Bacillus subtilis bmr3, Multidrug resistance protein 3 [P96712]

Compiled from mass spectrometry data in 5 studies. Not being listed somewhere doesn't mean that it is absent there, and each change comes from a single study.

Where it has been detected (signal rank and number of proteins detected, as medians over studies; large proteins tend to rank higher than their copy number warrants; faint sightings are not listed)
cultured cells [no. 950 of 1700 (4 studies, 840 to 1200)]

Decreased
Bacillus subtilis PY79 cells with clean deletion of rsbRA-rsbS and all other stressosome components | 3% ethanol (60 min) vs untreated, in stressosome deletion strain | 1.7-fold (n=3)
Bacillus subtilis PY79 cells with stop codons in rsbRA and rsbS and deletion of other stressosome components | 3% ethanol (60 min) vs untreated, in rsbRA/rsbS stop-codon strain | quantified only in Stop untreated (n=3)
Bacillus subtilis cultures grown in LB medium at 37 °C | 60 min at 54 °C vs before heat shock, wild type | 2.5-fold (n=3)
pellicle biofilm of Bacillus subtilis NCIB 3610 | 20 h vs 8 h of biofilm growth | 1.7-fold (n=3)